**PTP4A2, Protein tyrosine phosphatase 4A2, Equus caballus**

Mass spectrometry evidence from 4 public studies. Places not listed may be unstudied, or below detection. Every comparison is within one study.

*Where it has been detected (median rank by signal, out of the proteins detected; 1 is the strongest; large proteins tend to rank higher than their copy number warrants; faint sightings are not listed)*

superficial digital flexor tendon; rank 1800 of 4600 (1 study)
common digital extensor tendon; rank 1700 of 3800 (1 study)
articular cartilage; rank 1600 of 3000 (1 study)
deep digital flexor tendon; rank 2000 of 3900 (1 study)
myofibroblasts; rank 1900 of 3200 (1 study)
left ventricle; rank 2900 of 4500 (1 study)
left atrium; rank 3000 of 4500 (1 study)
right atrium; rank 3100 of 4800 (1 study)
right ventricle; rank 3100 of 4600 (1 study)